Rabl3 RAB, member of RAS oncogene family-like 3 in Rattus norvegicus

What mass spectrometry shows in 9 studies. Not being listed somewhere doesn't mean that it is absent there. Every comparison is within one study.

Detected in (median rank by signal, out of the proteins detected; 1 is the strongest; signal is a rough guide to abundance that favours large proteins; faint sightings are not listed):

- primitive heart tube	#890 of 7100 (1 study)
- heart primordium	#1100 of 7200 (1 study)
- liver	#2600 of 5900 (2 studies, 2300 to 2900)
- bone marrow mesenchymal stromal cells	#3000 of 7300 (1 study)
- neurointermediate lobe of pituitary	#3100 of 7400 (2 studies, 3000 to 3300)
- INS-1 cells	#2700 of 5000 (1 study)
- INS-1E cells	#4100 of 10000 (1 study)
- heart	#3700 of 6700 (1 study)

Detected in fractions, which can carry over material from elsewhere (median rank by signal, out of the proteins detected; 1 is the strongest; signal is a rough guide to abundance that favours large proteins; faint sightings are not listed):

- INS-1E cells, membranes	#2100 of 9300 (1 study)

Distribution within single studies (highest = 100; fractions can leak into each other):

- fractions of INS-1E cells: membranes 100, whole 36, nucleus 24, cytoplasm 13

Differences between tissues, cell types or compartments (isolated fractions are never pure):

- Rattus norvegicus INS-1E cells | cytoplasm vs total lysate | 3.6× lower (n=3)
- Rattus norvegicus INS-1E cells | membrane fraction vs total lysate | 2.2× higher (n=3)